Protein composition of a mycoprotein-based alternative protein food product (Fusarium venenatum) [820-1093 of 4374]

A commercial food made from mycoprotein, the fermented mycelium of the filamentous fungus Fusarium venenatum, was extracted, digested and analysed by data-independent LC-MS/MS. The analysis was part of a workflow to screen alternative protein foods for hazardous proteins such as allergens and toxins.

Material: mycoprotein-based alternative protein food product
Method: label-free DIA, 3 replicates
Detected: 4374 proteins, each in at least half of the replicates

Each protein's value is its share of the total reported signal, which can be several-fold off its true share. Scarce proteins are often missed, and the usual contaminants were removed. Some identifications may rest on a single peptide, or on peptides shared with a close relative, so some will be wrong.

| Gene or accession | Name | Share (%) |
| --- | --- | --- |
| A0A2L2T8Y0 | phosphoribosylformylglycinamidine synthase | 0.016 |
| A0A2L2T6W6 | Uncharacterized protein | 0.016 |
| A0A2L2SUN4 | Malic enzyme | 0.016 |
| A0A2L2U1E4 | Aminotransferase class I/classII domain-containing protein | 0.016 |
| A0A2L2U0P4 | NmrA-like domain-containing protein | 0.016 |
| A0A2L2T4M9 | RRM domain-containing protein | 0.016 |
| A0A2L2SVX4 | Nitronate monooxygenase domain-containing protein | 0.016 |
| A0A2L2TMR3 | Histidine biosynthesis trifunctional protein | 0.016 |
| A0A2L2T309 | Ethanolamine kinase | 0.016 |
| A0A2L2SVR9 | NADP-dependent oxidoreductase domain-containing protein | 0.015 |
| A0A2L2TFB3 | Cystathionine beta-lyase | 0.015 |
| A0A2L2STS2 | Uncharacterized protein | 0.015 |
| A0A2L2TLL5 | J domain-containing protein | 0.015 |
| A0A2L2T2L8 | Thioredoxin domain-containing protein | 0.015 |
| A0A2L2SXX3 | EthD domain-containing protein | 0.015 |
| A0A2L2TLN4 | 37S ribosomal protein S25, mitochondrial | 0.015 |
| A0A2L2TIF0 | Importin N-terminal domain-containing protein | 0.015 |
| A0A2L2TF69 | RRM domain-containing protein | 0.015 |
| A0A2L2TA44 | ABM domain-containing protein | 0.015 |
| A0A2L2T363 | Ribosomal protein S16 | 0.015 |
| A0A2L2TH85 | UBX domain-containing protein | 0.015 |
| A0A2L2TEQ2 | DNase1 protein | 0.015 |
| A0A2L2T7S6 | Tetratricopeptide SHNi-TPR domain-containing protein | 0.015 |
| A0A2L2SWW3 | Ferri-bacillibactin esterase BesA | 0.015 |
| A0A2L2TJL3 | Arf-GAP domain-containing protein | 0.015 |
| A0A2L2TBB1 | Succinate dehydrogenase assembly factor 4, mitochondrial | 0.015 |
| A0A2L2T856 | ADF-H domain-containing protein | 0.015 |
| A0A2L2T3Q8 | DUF2433 domain-containing protein | 0.015 |
| A0A2L2TFD4 | DNA damage-inducible protein 1 | 0.015 |
| A0A2L2T4W2 | Inositol-1-monophosphatase | 0.015 |
| A0A2L2THK8 | Lumazine-binding domain-containing protein | 0.015 |
| A0A2L2TAA9 | VWFA domain-containing protein | 0.015 |
| A0A2L2SY21 | CBM-cenC domain-containing protein | 0.015 |
| A0A2L2TC44 | RRM domain-containing protein | 0.015 |
| A0A2L2SUM4 | LSM domain-containing protein | 0.015 |
| A0A2L2TF28 | Ribosomal protein S17 | 0.015 |
| cprA | NADPH--cytochrome P450 reductase | 0.015 |
| YTM1 | Ribosome biogenesis protein YTM1 | 0.015 |
| COQ5 | 2-methoxy-6-polyprenyl-1,4-benzoquinol methylase, mitochondrial | 0.015 |
| A0A2L2TI74 | Ubiquitin-like domain-containing protein | 0.015 |
| A0A2L2T9M9 | Uncharacterized protein | 0.015 |
| A0A2L2T5J8 | Dynamin GTPase | 0.015 |
| A0A2L2TS06 | Glucose 1-dehydrogenase | 0.015 |
| A0A2L2T046 | Enoyl reductase (ER) domain-containing protein | 0.015 |
| A0A2L2STT8 | Uncharacterized protein | 0.015 |
| A0A2L2SXZ1 | Transcription factor domain-containing protein | 0.015 |
| A0A2L2TWA5 | Branchpoint-bridging protein | 0.015 |
| A0A2L2TBX8 | Bacterial surface antigen (D15) domain-containing protein | 0.015 |
| A0A2L2T1B0 | Protein kinase domain-containing protein | 0.015 |
| A0A2L2T0I5 | U6 snRNA-associated Sm-like protein LSm2 | 0.015 |
| A0A2L2TII1 | Altered inheritance of mitochondria protein 24, mitochondrial | 0.015 |
| A0A2L2T1A6 | 37S ribosomal protein S35, mitochondrial | 0.015 |
| A0A2L2TSB9 | CAP-Gly domain-containing protein | 0.015 |
| A0A2L2TRY5 | HTH APSES-type domain-containing protein | 0.014 |
| A0A2L2T1V6 | Actin-related protein 4 | 0.014 |
| A0A2L2TBS4 | Secondary thiamine-phosphate synthase enzyme | 0.014 |
| A0A2L2ST33 | Serine hydrolase FSH domain-containing protein | 0.014 |
| A0A2L2STW7 | histidine--tRNA ligase | 0.014 |
| A0A2L2SUV1 | RING-type domain-containing protein | 0.014 |
| A0A2L2U0Q5 | Synaptobrevin | 0.014 |
| A0A2L2TLM2 | RRM domain-containing protein | 0.014 |
| A0A2L2TTY7 | Mitogen-activated protein kinase | 0.014 |
| A0A2L2T2K9 | Multifunctional fusion protein | 0.014 |
| A0A2L2TR53 | Sphingolipid C9-methyltransferase 2 | 0.014 |
| A0A2L2T9J6 | Histone H2A/H2B/H3 domain-containing protein | 0.014 |
| A0A2L2T0Z9 | Coatomer subunit gamma | 0.014 |
| A0A2L2SQ45 | Ribosomal protein L46 N-terminal domain-containing protein | 0.014 |
| A0A2L2T628 | Thioesterase domain-containing protein | 0.014 |
| A0A2L2TN12 | Class E vacuolar protein-sorting machinery protein HSE1 | 0.014 |
| A0A2L2TB95 | CN hydrolase domain-containing protein | 0.014 |
| A0A2L2ST92 | Uncharacterized protein | 0.014 |
| A0A2L2TCD0 | Prefoldin subunit 2 | 0.014 |
| A0A2L2TIA5 | Ribosomal protein/NADH dehydrogenase domain-containing protein | 0.014 |
| A0A2L2T8Z7 | Phosphoglycerate mutase family protein | 0.014 |
| A0A2L2T9Z3 | Small nuclear ribonucleoprotein E | 0.014 |
| LIA1 | Deoxyhypusine hydroxylase | 0.014 |
| A0A2L2TC07 | Large ribosomal subunit protein mL50 | 0.014 |
| A0A2L2TQ76 | RRM domain-containing protein | 0.014 |
| A0A2L2U0A2 | Leukotriene A(4) hydrolase | 0.014 |
| A0A2L2TB33 | Uncharacterized protein | 0.014 |
| A0A2L2T2Y1 | Acid phosphatase | 0.014 |
| A0A2L2TGC1 | ENTH domain-containing protein | 0.014 |
| A0A2L2TIH3 | Mitochondrial DNA replication protein YHM2 | 0.014 |
| A0A2L2TXM4 | cysteine--tRNA ligase | 0.014 |
| A0A2L2TYB0 | CENP-V/GFA domain-containing protein | 0.014 |
| A0A2L2TDB0 | PA14 domain-containing protein | 0.014 |
| A0A2L2TJD7 | RRM domain-containing protein | 0.014 |
| A0A2L2TA80 | Mitochondrial zinc maintenance protein 1, mitochondrial | 0.014 |
| A0A2L2TXF9 | Uracil catabolism protein 4 | 0.014 |
| A0A2L2TRI5 | Enoyl-CoA hydratase | 0.014 |
| A0A2L2T2S3 | EF-hand domain-containing protein | 0.014 |
| A0A2L2TUA1 | Prefoldin subunit 4 | 0.014 |
| A0A2L2TFQ5 | Mitochondrial pyruvate carrier | 0.014 |
| A0A2L2T3C5 | TauD/TfdA-like domain-containing protein | 0.014 |
| A0A2L2TCH1 | EF-hand domain-containing protein | 0.014 |
| A0A2L2T815 | glutamate-5-semialdehyde dehydrogenase | 0.014 |
| A0A2L2TWH8 | RNA polymerase Rpb4/RPC9 core domain-containing protein | 0.014 |
| A0A2L2TNW7 | Ribose-phosphate pyrophosphokinase N-terminal domain-containing protein | 0.014 |
| A0A2L2SMV1 | Enoyl reductase (ER) domain-containing protein | 0.014 |
| A0A2L2TWM0 | Amidophosphoribosyltransferase | 0.014 |
| A0A2L2TRB0 | CBM-cenC domain-containing protein | 0.013 |
| A0A2L2SYE5 | RRM domain-containing protein | 0.013 |
| A0A2L2SUE3 | ATP synthase mitochondrial F1 complex assembly factor 2 | 0.013 |
| A0A2L2SXT0 | Superoxide dismutase 1 copper chaperone | 0.013 |
| A0A2L2T7W6 | Uncharacterized protein | 0.013 |
| A0A2L2SQB0 | valine--tRNA ligase | 0.013 |
| A0A2L2T6B4 | AMP-dependent synthetase/ligase domain-containing protein | 0.013 |
| A0A2L2TQ15 | Acetyl-coenzyme A synthetase | 0.013 |
| A0A2L2TIG9 | EthD domain-containing protein | 0.013 |
| A0A2L2T6D1 | NADH dehydrogenase [ubiquinone] 1 alpha subcomplex subunit 1 | 0.013 |
| A0A2L2TKF1 | CBM-cenC domain-containing protein | 0.013 |
| A0A2L2SPR2 | Altered inheritance of mitochondria protein 1 | 0.013 |
| katG | Catalase-peroxidase | 0.013 |
| A0A2L2TB05 | Translation initiation factor eIF-2B subunit beta | 0.013 |
| A0A2L2T534 | 60S ribosomal protein L39 | 0.013 |
| A0A2L2TM50 | Importin N-terminal domain-containing protein | 0.013 |
| A0A2L2T671 | RNA-binding domain-containing protein | 0.013 |
| A0A2L2TY09 | Clathrin light chain | 0.013 |
| A0A2L2T4J9 | NADH:flavin oxidoreductase/NADH oxidase N-terminal domain-containing protein | 0.013 |
| A0A2L2T3X3 | RRM domain-containing protein | 0.013 |
| A0A2L2TEI3 | HIG1 domain-containing protein | 0.013 |
| A0A2L2TQJ4 | Rhodanese domain-containing protein | 0.013 |
| A0A2L2TF18 | proteasome endopeptidase complex | 0.013 |
| A0A2L2TTA0 | Serine/threonine-protein phosphatase | 0.013 |
| A0A2L2TFR7 | Vesicular-fusion protein sec17 | 0.013 |
| A0A2L2T696 | D-isomer specific 2-hydroxyacid dehydrogenase NAD-binding domain-containing protein | 0.013 |
| A0A2L2TGV9 | Vesicular-fusion protein SEC18 | 0.013 |
| PIM1 | Lon protease homolog, mitochondrial | 0.013 |
| A0A2L2SSJ9 | Ribosomal RNA small subunit methyltransferase NEP1 | 0.013 |
| A0A2L2TUN2 | t-SNARE coiled-coil homology domain-containing protein | 0.013 |
| A0A2L2TBJ3 | NADP-dependent oxidoreductase domain-containing protein | 0.013 |
| A0A2L2SN25 | DUF1682-domain-containing protein | 0.013 |
| A0A2L2TFT5 | Prefoldin subunit 3 | 0.013 |
| A0A2L2SQP1 | Rhomboid family membrane protein | 0.013 |
| A0A2L2TUG9 | SUZ domain-containing protein | 0.013 |
| A0A2L2TLR3 | FAD_binding_3 domain-containing protein | 0.013 |
| A0A2L2SV48 | Translocon-associated protein subunit alpha | 0.013 |
| A0A2L2U1V5 | Ribosomal protein S21 | 0.013 |
| A0A2L2SU42 | Malate synthase | 0.013 |
| A0A2L2T1W3 | Enoyl-CoA hydratase/isomerase domain-containing protein | 0.013 |
| A0A2L2SSJ3 | NAD(P)-binding domain-containing protein | 0.013 |
| A0A2L2TIA4 | Uncharacterized protein | 0.013 |
| A0A2L2U167 | Transcription initiation factor IIA subunit 2 | 0.013 |
| A0A2L2TD44 | Tom7-domain-containing protein | 0.013 |
| A0A2L2TSD7 | acetyl-CoA C-acetyltransferase | 0.013 |
| A0A2L2TCA6 | HPt domain-containing protein | 0.013 |
| A0A2L2T627 | Hcy-binding domain-containing protein | 0.013 |
| A0A2L2SZF2 | Zinc finger CHCC-type domain-containing protein | 0.013 |
| A0A2L2TC77 | Ornithine aminotransferase | 0.013 |
| A0A2L2T7S5 | Glyco_transf_20 domain-containing protein | 0.013 |
| A0A2L2TBU5 | acetyl-CoA C-acetyltransferase | 0.013 |
| A0A2L2T8H3 | Imidazole acetol-phosphate transaminase | 0.013 |
| A0A2L2THQ6 | EGF-like domain-containing protein | 0.013 |
| A0A2L2TL78 | Tim44 domain-containing protein | 0.013 |
| A0A2L2TAX7 | Prefoldin, alpha subunit | 0.013 |
| A0A2L2TPR8 | Ribosomal protein S19 | 0.013 |
| A0A2L2SSC9 | 26S proteasome regulatory subunit RPN1 | 0.012 |
| LSM4 | U6 snRNA-associated Sm-like protein LSm4 | 0.012 |
| A0A2L2TCP1 | Xanthan lyase | 0.012 |
| A0A2L2SUH0 | Protein translocase SEC61 complex gamma subunit, archaeal and eukaryotic | 0.012 |
| A0A2L2TKI7 | Xylulose kinase | 0.012 |
| A0A2L2SZY2 | Ribosome biogenesis regulatory protein | 0.012 |
| A0A2L2TFN7 | RuvB-like helicase | 0.012 |
| A0A2L2T143 | ethanolamine-phosphate cytidylyltransferase | 0.012 |
| A0A2L2TSA2 | Mitochondrial import receptor subunit tom22 | 0.012 |
| A0A2L2TYJ2 | Mitogen-activated protein kinase | 0.012 |
| A0A2L2THT5 | Trehalose-6-phosphate synthase | 0.012 |
| A0A2L2T7Q1 | choline-phosphate cytidylyltransferase | 0.012 |
| A0A2L2SWZ3 | ENTH domain-containing protein | 0.012 |
| A0A2L2TMB6 | SANT domain-containing protein | 0.012 |
| A0A2L2T991 | ATP-dependent RNA helicase DBP3 | 0.012 |
| A0A2L2U2Q2 | Protein transport protein SEC24 | 0.012 |
| A0A2L2SQF3 | Phosphomevalonate kinase | 0.012 |
| A0A2L2TTJ5 | Fe2OG dioxygenase domain-containing protein | 0.012 |
| A0A2L2SN51 | RanBP2-type domain-containing protein | 0.012 |
| A0A2L2SXD1 | CipC protein | 0.012 |
| A0A2L2T361 | Dolichyl-diphosphooligosaccharide--protein glycosyltransferase subunit 1 | 0.012 |
| A0A2L2T4C8 | Oxidoreductase | 0.012 |
| A0A2L2U3L2 | Presequence protease, mitochondrial | 0.012 |
| LSM1 | U6 snRNA-associated Sm-like protein LSm1 | 0.012 |
| A0A2L2TAI1 | Carrier domain-containing protein | 0.012 |
| A0A2L2TCI8 | Nuclear protein Qri2/Nse4 | 0.012 |
| A0A2L2TZ57 | L-type lectin-like domain-containing protein | 0.012 |
| A0A2L2TXL4 | Survival protein SurE-like phosphatase/nucleotidase domain-containing protein | 0.012 |
| A0A2L2T6R1 | Apple domain-containing protein | 0.012 |
| A0A2L2T154 | AB hydrolase-1 domain-containing protein | 0.012 |
| A0A2L2T2U3 | DNA-directed RNA polymerases I and III subunit RPAC1 | 0.012 |
| A0A2L2TJG0 | DJ-1/PfpI domain-containing protein | 0.012 |
| A0A2L2TBJ1 | CUE domain-containing protein | 0.012 |
| A0A2L2TKG8 | methionine--tRNA ligase | 0.012 |
| A0A2L2T4L5 | Porphobilinogen deaminase | 0.012 |
| A0A2L2T8B3 | NADP-dependent oxidoreductase domain-containing protein | 0.012 |
| A0A2L2TKA8 | Actin-like ATPase domain-containing protein | 0.012 |
| A0A2L2T3V5 | Ubiquitin-like domain-containing protein | 0.012 |
| A0A2L2TAW4 | Flavin reductase like domain-containing protein | 0.012 |
| A0A2L2T7H5 | Peptidase S8/S53 domain-containing protein | 0.012 |
| A0A2L2TCL6 | Importin N-terminal domain-containing protein | 0.012 |
| A0A2L2T9L8 | Iron-sulfur cluster assembly protein | 0.012 |
| A0A2L2ST24 | Chorismate mutase | 0.012 |
| A0A2L2U114 | RNA-binding protein VTS1 | 0.012 |
| A0A2L2TSP3 | AB hydrolase-1 domain-containing protein | 0.012 |
| A0A2L2TDL4 | Acyl-CoA dehydrogenase | 0.012 |
| A0A2L2TPD3 | GST N-terminal domain-containing protein | 0.012 |
| A0A2L2TT39 | Enoyl reductase (ER) domain-containing protein | 0.012 |
| A0A2L2T9L6 | Phospholipid/glycerol acyltransferase domain-containing protein | 0.012 |
| A0A2L2TIQ0 | Ribosomal_S2 domain-containing protein | 0.012 |
| A0A2L2SQ14 | Ribosome assembly factor mrt4 | 0.012 |
| A0A2L2T292 | Translation initiation factor 4e | 0.012 |
| A0A2L2TJC9 | Cerato-platanin | 0.012 |
| A0A2L2TFP2 | Importin N-terminal domain-containing protein | 0.012 |
| A0A2L2TV92 | Nucleolar GTP-binding protein 1 | 0.012 |
| A0A2L2THL2 | Complex 1 LYR protein domain-containing protein | 0.012 |
| A0A2L2STB8 | lactoylglutathione lyase | 0.011 |
| A0A2L2SR51 | DUF255 domain-containing protein | 0.011 |
| A0A2L2TBV4 | Thioesterase domain-containing protein | 0.011 |
| A0A2L2SXV7 | Nup54 domain-containing protein | 0.011 |
| A0A2L2SW96 | PCI domain-containing protein | 0.011 |
| A0A2L2T2T9 | Methylenetetrahydrofolate reductase (NAD(P)H) | 0.011 |
| A0A2L2SP78 | Glutamyl-tRNA synthetase | 0.011 |
| A0A2L2T0K3 | precorrin-2 dehydrogenase | 0.011 |
| A0A2D0L9J7 | ShlA/HecA/FhaA exofamily protein | 0.011 |
| A0A2L2TDA8 | Small ribosomal subunit protein uS9m | 0.011 |
| A0A2L2TJP1 | (2E,6E)-farnesyl diphosphate synthase | 0.011 |
| A0A2L2T881 | SAM-dependent MTase RsmB/NOP-type domain-containing protein | 0.011 |
| A0A2L2TP54 | dihydrolipoyllysine-residue succinyltransferase | 0.011 |
| A0A2L2U2G0 | 5'-deoxynucleotidase | 0.011 |
| A0A2L2SQQ0 | CP-type G domain-containing protein | 0.011 |
| A0A2L2TII9 | Thioredoxin domain-containing protein | 0.011 |
| A0A2L2TEW5 | ATP synthase mitochondrial F1 complex assembly factor 1 | 0.011 |
| A0A2L2SPS3 | Hsp90 chaperone protein kinase-targeting subunit | 0.011 |
| A0A2L2TT38 | Ureidoglycolate hydrolase | 0.011 |
| A0A2L2SVY1 | PCI domain-containing protein | 0.011 |
| A0A2L2SQ27 | Mitochondrial phosphate carrier protein | 0.011 |
| A0A2L2TXE6 | acetylornithine transaminase | 0.011 |
| A0A2L2TMD0 | 54S ribosomal protein L22, mitochondrial | 0.011 |
| A0A2L2TVC5 | Uncharacterized protein | 0.011 |
| A0A2L2TJA0 | Mitogen-activated protein kinase | 0.011 |
| A0A2L2T8A1 | Acyl-coenzyme A oxidase | 0.011 |
| A0A2L2T1I3 | BHLH domain-containing protein | 0.011 |
| A0A2L2SPD4 | Anthranilate synthase | 0.011 |
| A0A2L2SQ96 | XPG N-terminal domain-containing protein | 0.011 |
| A0A2L2SXX1 | GYF domain-containing protein | 0.011 |
| A0A2L2U4D4 | eIF-2B GDP-GTP exchange factor subunit epsilon | 0.011 |
| A0A2L2T1Q0 | PUM-HD domain-containing protein | 0.011 |
| A0A2L2TZP4 | Serine hydroxymethyltransferase | 0.011 |
| A0A2L2ST63 | Nicotinate-nucleotide pyrophosphorylase [carboxylating] | 0.011 |
| A0A2L2SZB0 | Oxysterol-binding protein | 0.011 |
| A0A2L2TAM9 | GCS light chain | 0.011 |
| A0A2L2TU05 | L-threo-3-deoxy-hexylosonate aldolase | 0.011 |
| MEF1 | Elongation factor G, mitochondrial | 0.011 |
| A0A2L2TGZ8 | Translin | 0.011 |
| A0A2L2T5N1 | Mitochondrial import inner membrane translocase subunit TIM50 | 0.011 |
| A0A2L2TS72 | Ribonucleoside-diphosphate reductase | 0.011 |
| A0A2L2T2D5 | K Homology domain-containing protein | 0.011 |
| A0A2L2TTC6 | N-acetyltransferase domain-containing protein | 0.011 |
| A0A2L2TRT1 | Enolase-phosphatase E1 | 0.011 |
| A0A2L2TEK5 | NTF2 domain-containing protein | 0.011 |
| A0A2L2T2I3 | DUF1750-domain-containing protein | 0.011 |
| A0A2L2TGC7 | Survival factor 1 | 0.011 |
| A0A2L2SPT2 | NAD-dependent epimerase/dehydratase domain-containing protein | 0.011 |
| A0A2L2TA40 | PH domain-containing protein | 0.011 |
| A0A2L2TNX3 | FFD domain-containing protein | 0.011 |
| A0A2L2TAV9 | Chitin synthase | 0.011 |
| A0A2L2SV24 | Peptidase metallopeptidase domain-containing protein | 0.011 |
| A0A2L2T1H7 | Branched-chain-amino-acid aminotransferase | 0.011 |
| A0A2L2THH3 | ANK_REP_REGION domain-containing protein | 0.011 |
| A0A2L2TGV1 | Importin N-terminal domain-containing protein | 0.011 |
| A0A2L2TBY4 | LEA domain protein | 0.011 |
| A0A2L2SNE4 | 60S ribosome subunit biogenesis protein NIP7 | 0.011 |
| A0A2L2TXV6 | Brix domain-containing protein | 0.011 |
| A0A2L2TC43 | Pentafunctional AROM polypeptide | 0.011 |
| A0A2L2T783 | Dienelactone hydrolase domain-containing protein | 0.011 |
| A0A2L2U2L2 | CBS domain-containing protein | 0.011 |
| A0A2L2SNF9 | FHA domain-containing protein | 0.011 |